# BT_3899 (Transcriptional regulator) in Bacteroides thetaiotaomicron

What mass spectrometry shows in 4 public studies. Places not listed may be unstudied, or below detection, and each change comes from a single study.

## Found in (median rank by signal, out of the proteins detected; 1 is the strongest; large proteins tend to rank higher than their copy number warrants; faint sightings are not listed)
• cultured cells: rank 1100 of 2100 (2 studies, 1000 to 1200)
• cultured cells (Bacteroides thetaiotaomicron with Agathobacter rectalis): rank 1100 of 2000 (1 study)

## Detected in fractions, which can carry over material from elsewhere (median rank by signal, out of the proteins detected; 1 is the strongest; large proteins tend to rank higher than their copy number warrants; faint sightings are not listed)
• cultured cells, membranes: rank 870 of 3200 (1 study)

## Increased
• egg-white protein vs glucose as sole carbon source — Bacteroides thetaiotaomicron VPI-5482 cultures in minimal medium — 3.7-fold (n=3)
• mucin vs glucose as sole carbon source — Bacteroides thetaiotaomicron VPI-5482 cultures in minimal medium — 4-fold (n=3)
• soy protein vs glucose as sole carbon source — Bacteroides thetaiotaomicron VPI-5482 cultures in minimal medium — 4.7-fold (n=3)
• yeast protein vs glucose as sole carbon source — Bacteroides thetaiotaomicron VPI-5482 cultures in minimal medium — 4.3-fold (n=3)